**CYTH3 (Uncharacterized protein), Gallus gallus [A0A3Q2U511]**

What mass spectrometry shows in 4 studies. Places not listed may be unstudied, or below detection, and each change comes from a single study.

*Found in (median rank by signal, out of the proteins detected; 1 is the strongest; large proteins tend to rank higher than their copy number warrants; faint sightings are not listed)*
* chondrogenic micromass culture | #2900 of 5900 (1 study)
* bursa of Fabricius (Gallus gallus with Reticuloendotheliosis virus) | #3300 of 5600 (1 study)
* brain | #4100 of 6300 (1 study)

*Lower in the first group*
* chondrogenic micromass cultures from chicken embryonic limb bud chondroprogenitor cells | day 15 vs day 1 of chondrogenic culture | 1.9-fold (n=3)

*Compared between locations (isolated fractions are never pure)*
* Gallus gallus embryo cells | migrasomes (trypsin) vs cell body | 1.4-fold higher (n=2)